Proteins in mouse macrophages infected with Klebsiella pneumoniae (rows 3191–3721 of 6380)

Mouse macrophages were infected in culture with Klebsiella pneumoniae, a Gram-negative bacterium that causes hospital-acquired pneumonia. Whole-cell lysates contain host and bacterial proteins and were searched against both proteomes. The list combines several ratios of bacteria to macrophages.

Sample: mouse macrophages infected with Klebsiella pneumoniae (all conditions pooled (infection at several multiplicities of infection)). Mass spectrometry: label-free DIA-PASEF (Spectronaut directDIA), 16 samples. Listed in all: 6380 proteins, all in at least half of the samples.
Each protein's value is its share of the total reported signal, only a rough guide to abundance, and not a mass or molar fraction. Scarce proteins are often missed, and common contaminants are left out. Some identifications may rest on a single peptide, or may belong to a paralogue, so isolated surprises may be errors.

Golga7 | 25 ppm
Cyth3 | 25 ppm
Ndufaf6 | 25 ppm
Dhx16 | 25 ppm
Pcyt1a | 25 ppm
Psmb9 | 25 ppm
Rwdd1 | 25 ppm
Ubr2 | 25 ppm
Nek6 | 25 ppm
Slc12a2 | 25 ppm
Xrcc6 | 25 ppm
Commd9 | 25 ppm
Metap1d | 25 ppm
Flot1 | 25 ppm
Med17 | 25 ppm
Mocs3 | 25 ppm
Ncbp3 | 25 ppm
Senp7 | 25 ppm
Inf2 | 25 ppm
Tbc1d22a | 25 ppm
Snx18 | 24 ppm
Kif16b | 24 ppm
Gpatch11 | 24 ppm
Urb2 | 24 ppm
Creb1 | 24 ppm
Bod1l | 24 ppm
Abcg2 | 24 ppm
Riok3 | 24 ppm
Adam10 | 24 ppm
Ifi203 | 24 ppm
Gid8 | 24 ppm
Capn2 | 24 ppm
Ltn1 | 24 ppm
Rnf40 | 24 ppm
Dpp9 | 24 ppm
Chd1 | 24 ppm
Gpt2 | 24 ppm
Bcl2l1 | 24 ppm
Txnrd2 | 24 ppm
Rexo4 | 24 ppm
Rab7b | 24 ppm
Nmi | 24 ppm
Parvb | 24 ppm
Ogfr | 24 ppm
Rab29 | 24 ppm
Chaf1a | 24 ppm
Irag2 | 24 ppm
Rnf181 | 24 ppm
Ecsit | 24 ppm
Dbt | 24 ppm
Derl1 | 24 ppm
Lrch3 | 24 ppm
Ireb2 | 24 ppm
Ociad1 | 24 ppm
Chd1l | 24 ppm
Prkar2a | 24 ppm
Exoc7 | 24 ppm
Cit | 24 ppm
Dhx29 | 24 ppm
Spryd7 | 24 ppm
Braf | 24 ppm, found in 15 of 16
Ppp1r18 | 24 ppm
Camkk2 | 24 ppm
Zcchc10 | 24 ppm
Ipo11 | 24 ppm
Brat1 | 24 ppm
Coro6 | 24 ppm, found in 15 of 16
Sntb2 | 24 ppm
Lpcat1 | 24 ppm
Arhgap9 | 24 ppm
Syk | 24 ppm
Luc7l3 | 24 ppm
Pkn2 | 24 ppm
Ccdc43 | 24 ppm
Egln1 | 24 ppm
Stambpl1 | 24 ppm
Cdk17 | 24 ppm
Utp25 | 24 ppm
Sar1b | 24 ppm
Cnbd2 | 24 ppm, found in 15 of 16
Rnaseh2b | 24 ppm
Mia2 | 24 ppm
Rpusd2 | 24 ppm
Luzp1 | 24 ppm
Tamm41 | 24 ppm
Dhx33 | 24 ppm
Med10 | 24 ppm
Pip5k1c | 24 ppm
Cherp | 24 ppm
Phf23 | 24 ppm
cspE from Klebsiella pneumoniae | 24 ppm, found in 13 of 16
Ntpcr | 24 ppm
Ap5s1 | 24 ppm
Psd4 | 24 ppm
Strip1 | 24 ppm
Ptpn18 | 24 ppm
Sec62 | 24 ppm
Asap1 | 24 ppm
Mtpap | 24 ppm
Cd28 | 24 ppm
Iscu | 24 ppm
Nudcd1 | 24 ppm
Ehmt2 | 24 ppm
Cpne8 | 24 ppm
Pvr | 23 ppm, found in 11 of 16
Tab1 | 23 ppm
Rab34 | 23 ppm
Decr2 | 23 ppm
Cfap20 | 23 ppm
Ankrd17 | 23 ppm
Icam2 | 23 ppm
Plbd2 | 23 ppm
Igf2r | 23 ppm
Fgd2 | 23 ppm
Wtap | 23 ppm
Trex1 | 23 ppm
Cd2bp2 | 23 ppm
Gtf3c1 | 23 ppm
Tomm20 | 23 ppm
Ints7 | 23 ppm
Sec61g | 23 ppm
Mef2d | 23 ppm
Ube2a | 23 ppm
Riok2 | 23 ppm
Tbl1xr1 | 23 ppm
Knl1 | 23 ppm
Srpk2 | 23 ppm
Ppfia1 | 23 ppm
Tp53bp1 | 23 ppm
Kdm2a | 23 ppm
Golm1 | 23 ppm
Gtf3c2 | 23 ppm
Cln6 | 23 ppm
Tmem106a | 23 ppm
Tnfaip3 | 23 ppm
Sdhc | 23 ppm
Nhlrc3 | 23 ppm
Pcyox1 | 23 ppm
Pgm3 | 23 ppm
Pclaf | 23 ppm
Nudt7 | 23 ppm
H6pd | 23 ppm
Gpkow | 23 ppm
Ttc38 | 23 ppm
Itsn1 | 23 ppm
Ppcs | 23 ppm
Pou2f1 | 23 ppm
Aldh6a1 | 23 ppm
Nusap1 | 23 ppm
Nipsnap3b | 23 ppm
Stau1 | 23 ppm
Tollip | 23 ppm
Sde2 | 23 ppm
Mrpl46 | 23 ppm
Bud23 | 23 ppm
Inpp1 | 23 ppm
Kdm3b | 23 ppm
Dnajc15 | 23 ppm
Rfx1 | 23 ppm
Npl | 23 ppm
Lsm14a | 23 ppm
Gfpt1 | 23 ppm
Hs1bp3 | 23 ppm
Iap | 23 ppm
Ccz1 | 23 ppm
Ric8a | 23 ppm
Atf7ip | 23 ppm
Gtpbp8 | 23 ppm
Nhlrc2 | 23 ppm
Ndufaf8 | 23 ppm
Ccdc167 | 23 ppm
Qrich1 | 23 ppm
Mrtfb | 23 ppm
Nudt2 | 23 ppm
Faf1 | 23 ppm
Rpap1 | 23 ppm
Rmdn3 | 23 ppm
Nipsnap2 | 23 ppm
Pctp | 23 ppm
Ppie | 23 ppm
Uros | 23 ppm
Mthfsd | 23 ppm
Fgd4 | 23 ppm
Dnph1 | 23 ppm
Eloa | 23 ppm
Ndc80 | 23 ppm
Pex5 | 23 ppm
Paat | 23 ppm, found in 14 of 16
Tsen34 | 23 ppm
Polr2g | 23 ppm
Vrk2 | 23 ppm
Ppic | 23 ppm
Polr3b | 22 ppm
Ncdn | 22 ppm
Creld2 | 22 ppm
Senp3 | 22 ppm
Tapbp | 22 ppm
Prcc | 22 ppm
Smn1 | 22 ppm
Atxn2 | 22 ppm
Polr3k | 22 ppm
Ddx28 | 22 ppm
Ubxn4 | 22 ppm
Tmem167a | 22 ppm
Thada | 22 ppm
Abraxas2 | 22 ppm
Orc5 | 22 ppm
Pold3 | 22 ppm
Nufip1 | 22 ppm
Zfand5 | 22 ppm
Sp140l2 | 22 ppm
Aagab | 22 ppm
Lrch4 | 22 ppm
Golph3 | 22 ppm
Nrbp1 | 22 ppm
Rcor3 | 22 ppm
Opa3 | 22 ppm
Atxn7l3b | 22 ppm, found in 13 of 16
Ei24 | 22 ppm
Ier3 | 22 ppm
Ktn1 | 22 ppm
Atg4b | 22 ppm
Ccdc12 | 22 ppm
Znf638 | 22 ppm
Eif4e2 | 22 ppm
Shfl | 22 ppm
Zc3hc1 | 22 ppm
Pomp | 22 ppm
Ints11 | 22 ppm
Nacc1 | 22 ppm
Med20 | 22 ppm
Bdh1 | 22 ppm
Dctpp1 | 22 ppm
Slfn9 | 22 ppm
Oasl1 | 22 ppm
Nfyb | 22 ppm
Cwc15 | 22 ppm
Mbd3 | 22 ppm
Tut1 | 22 ppm
Jmjd6 | 22 ppm
Mroh1 | 22 ppm
Mrps12 | 22 ppm
Rft1 | 22 ppm
Ndufs6 | 22 ppm
Atrx | 22 ppm
rplQ from Klebsiella pneumoniae | 22 ppm
Med26 | 22 ppm
Xpo4 | 22 ppm
Lamtor2 | 22 ppm
Gpr107 | 22 ppm
Itsn2 | 22 ppm
Polr3f | 22 ppm
Upf2 | 22 ppm
Ifitm3 | 22 ppm
Lpl | 22 ppm
Spag9 | 22 ppm
Ramac | 22 ppm
Dnajb4 | 22 ppm
Cnot8 | 22 ppm
Ints5 | 22 ppm
Gins1 | 22 ppm
Mrpl27 | 22 ppm
Dda1 | 22 ppm
Stau2 | 22 ppm
Nufip2 | 22 ppm
Dcun1d2 | 22 ppm
Nfkbiz | 22 ppm
Ghitm | 22 ppm
Tfb2m | 22 ppm
Sirt2 | 22 ppm
Lrrc41 | 22 ppm
Ppp1r13l | 22 ppm
Wbp4 | 21 ppm
Pip5k1a | 21 ppm
Wasl | 21 ppm
Sting1 | 21 ppm
Znf512 | 21 ppm
Chmp1b2 | 21 ppm, found in 14 of 16
Gcdh | 21 ppm
Gdpd1 | 21 ppm
Sf3b6 | 21 ppm
Hltf | 21 ppm
Slc9a8 | 21 ppm
Ptp4a2 | 21 ppm
Pxn | 21 ppm
rplL from Klebsiella pneumoniae | 21 ppm, found in 15 of 16
Mycbp | 21 ppm
Scyl2 | 21 ppm
Sgf29 | 21 ppm
Ube2b | 21 ppm
Elf1 | 21 ppm
Fam114a2 | 21 ppm
Szrd1 | 21 ppm
Polr1f | 21 ppm
Mfap1a/Mfap1b | 21 ppm
Vps52 | 21 ppm
Xpo7 | 21 ppm
Ndufaf4 | 21 ppm
Nlrx1 | 21 ppm
Dalrd3 | 21 ppm
Map3k4 | 21 ppm
Parp12 | 21 ppm
Mrpl20 | 21 ppm
Pfkfb3 | 21 ppm
Shc1 | 21 ppm
Rnf2 | 21 ppm
Wdfy3 | 21 ppm
Ppp1r21 | 21 ppm
Agfg2 | 21 ppm
Prkra | 21 ppm
Chek2 | 21 ppm
Ngdn | 21 ppm
Kdm5c | 21 ppm
Tomm22 | 21 ppm
Nipbl | 21 ppm
Polrmt | 21 ppm
Spast | 21 ppm
Pi4k2a | 21 ppm
Smarcd1 | 21 ppm
Pofut1 | 21 ppm
Pias1 | 21 ppm
Oard1 | 21 ppm
Adam15 | 21 ppm
Rab5b | 21 ppm
Pex11b | 21 ppm
Eri3 | 21 ppm
Mob4 | 21 ppm
Haus6 | 21 ppm
Ctnna1 | 21 ppm
Mto1 | 21 ppm
Mlkl | 21 ppm
Nrf1 | 21 ppm
Tmem33 | 21 ppm
Fiz1 | 21 ppm
Slc27a4 | 21 ppm
Cog6 | 21 ppm
Sfswap | 21 ppm
Oxsr1 | 21 ppm
Sec24d | 21 ppm
Ubl7 | 21 ppm
Dynlt1 | 21 ppm
Nfatc1 | 21 ppm
Polr2i | 21 ppm
Srfbp1 | 21 ppm
Zfand6 | 21 ppm
Luc7l2 | 21 ppm
Ero1b | 21 ppm
Foxk1 | 21 ppm
Card11 | 21 ppm
Rab8a | 21 ppm
Slc25a22 | 21 ppm
Pitpnb | 21 ppm
Cops7b | 21 ppm
Stard3 | 21 ppm
Ttc27 | 21 ppm
Ndufv3 | 21 ppm
M6pr | 21 ppm
Chmp6 | 21 ppm
Tox4 | 21 ppm
Eef2k | 20 ppm
Sirt1 | 20 ppm
Tom1 | 20 ppm
Fhip2a | 20 ppm
Ube2q2 | 20 ppm
Naa16 | 20 ppm
Dcun1d1 | 20 ppm
Mkrn2 | 20 ppm
Riok1 | 20 ppm
Ptges2 | 20 ppm
Ythdc1 | 20 ppm
Stx5 | 20 ppm
Slc39a6 | 20 ppm
Golga2 | 20 ppm
Synj1 | 20 ppm
Rpp21 | 20 ppm
Psme3ip1 | 20 ppm
Vamp7 | 20 ppm
Trappc5 | 20 ppm
Sugp1 | 20 ppm
Focad | 20 ppm
Carnmt1 | 20 ppm
Cybc1 | 20 ppm
Pip4k2c | 20 ppm
Tor1aip2 | 20 ppm
Fsaf1 | 20 ppm
Rngtt | 20 ppm
Exoc5 | 20 ppm
Cmss1 | 20 ppm
Foxp1 | 20 ppm
Aup1 | 20 ppm
Naga | 20 ppm
Gatc | 20 ppm
Tfam | 20 ppm
Bad | 20 ppm
Ccs | 20 ppm
Mrps5 | 20 ppm
Nfyc | 20 ppm
Custos | 20 ppm
Gtf2h2 | 20 ppm
Acox1 | 20 ppm
Rhoc | 20 ppm
Naa10 | 20 ppm
Dusp22 | 20 ppm
Dlgap4 | 20 ppm
Med25 | 20 ppm
Lgals8 | 20 ppm
Myo7a | 20 ppm
Arpc1a | 20 ppm
Snapin | 20 ppm
Prrc1 | 20 ppm
Crbn | 20 ppm
Chchd5 | 20 ppm
Iah1 | 20 ppm
Ncoa3 | 20 ppm
Txnl4a | 20 ppm
Rnf41 | 20 ppm
Ubqln2 | 20 ppm
Ash2l | 20 ppm
Cln8 | 20 ppm
Chmp5 | 20 ppm
Fam32a | 20 ppm
Man2b2 | 20 ppm
Heatr5b | 20 ppm
Pramel15 | 20 ppm
Kif22 | 20 ppm
Ints10 | 20 ppm
Akt1 | 20 ppm
Ubap1 | 20 ppm
Chtop | 20 ppm
Setd1a | 20 ppm
Suv39h1 | 20 ppm
Surf2 | 20 ppm
Pdlim5 | 20 ppm
Mcu | 20 ppm
Zc3h15 | 20 ppm
Gapdhs | 20 ppm, found in 11 of 16
Cox6c | 20 ppm
Polr3e | 20 ppm
Iba57 | 20 ppm
Stx8 | 20 ppm
Vps41 | 20 ppm
Thg1l | 20 ppm
Exoc4 | 19 ppm
Zyg11b | 19 ppm
Rbm12 | 19 ppm
Calcrl | 19 ppm
Pold2 | 19 ppm
Cog1 | 19 ppm
Sap30bp | 19 ppm
Tfdp1 | 19 ppm
Toe1 | 19 ppm
Emd | 19 ppm
Abcb8 | 19 ppm
H2bc21/H2bc26/H2bu2 | 19 ppm
Fah | 19 ppm
Rab33b | 19 ppm
Nup42 | 19 ppm
Timeless | 19 ppm
Slc25a10 | 19 ppm
Ppp1r9b | 19 ppm
Cdkn2aip | 19 ppm
Alg9 | 19 ppm
Xdh | 19 ppm
Kctd5 | 19 ppm
Gchfr | 19 ppm
Phykpl | 19 ppm
Trafd1 | 19 ppm
Hmgn5 | 19 ppm
Sel1l | 19 ppm
Ube4a | 19 ppm
Znf346 | 19 ppm
Rheb | 19 ppm
Fntb | 19 ppm
Nudt16 | 19 ppm
Nt5c3a | 19 ppm
Trim56 | 19 ppm
Mms19 | 19 ppm
Csnk1a1 | 19 ppm
Smc5 | 19 ppm
Cdk5rap3 | 19 ppm
Tkfc | 19 ppm
R3hdm1 | 19 ppm
Fxr2 | 19 ppm
Wdr45b | 19 ppm
Rnf7 | 19 ppm
Dph7 | 19 ppm
Pik3r1 | 19 ppm
Asdurf | 19 ppm
Exoc8 | 19 ppm
Gtf2e1 | 19 ppm
Ddhd2 | 19 ppm
Exoc2 | 19 ppm
Dph2 | 19 ppm
Tmem209 | 19 ppm
Kidins220 | 19 ppm
Cep43 | 19 ppm
H1-0 | 19 ppm
Trim33 | 19 ppm
Tubgcp4 | 19 ppm
Phrf1 | 19 ppm
Hexim1 | 19 ppm
Hnrnph3 | 19 ppm
Wdr45 | 19 ppm
Stambp | 19 ppm
Mxi1 | 19 ppm, found in 15 of 16
Zfand1 | 19 ppm
Ifi44 | 19 ppm
xylR from Klebsiella pneumoniae | 19 ppm
Pigk | 19 ppm
Arg1 | 19 ppm
Ahcyl1 | 19 ppm
Ap2s1 | 19 ppm
Spats2 | 19 ppm
Pym1 | 19 ppm
Cmtr1 | 19 ppm
Tktl1 | 19 ppm
Thap11 | 19 ppm
Smarcal1 | 19 ppm
Pacs1 | 19 ppm
Bnip2 | 19 ppm
Mtmr14 | 19 ppm
Pstk | 19 ppm
Arfip1 | 18 ppm
Chek1 | 18 ppm
Cdk14 | 18 ppm
pgk from Klebsiella pneumoniae | 18 ppm, found in 14 of 16
Csf1r | 18 ppm
Fuca1 | 18 ppm
Borcs5 | 18 ppm
Cog2 | 18 ppm
Dbr1 | 18 ppm